== Bos taurus ITIH3 Inter-alpha-trypsin inhibitor heavy chain H3 ==

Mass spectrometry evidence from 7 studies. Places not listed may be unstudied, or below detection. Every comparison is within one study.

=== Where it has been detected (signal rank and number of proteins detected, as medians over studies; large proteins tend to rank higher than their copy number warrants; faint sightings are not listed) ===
blood serum — no. 30 of 400 (1 study)
cumulus cells — no. 180 of 2100 (1 study)
blood plasma — no. 120 of 180 (1 study)
submandibular gland — no. 1400 of 3100 (1 study)
testis — no. 2700 of 4400 (1 study)

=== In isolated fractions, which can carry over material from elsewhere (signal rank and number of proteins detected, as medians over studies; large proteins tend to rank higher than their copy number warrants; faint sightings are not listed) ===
fetal bovine serum, small extracellular vesicles — no. 23 of 800 (1 study)
blood serum, filter-retained particles — no. 100 of 1100 (1 study)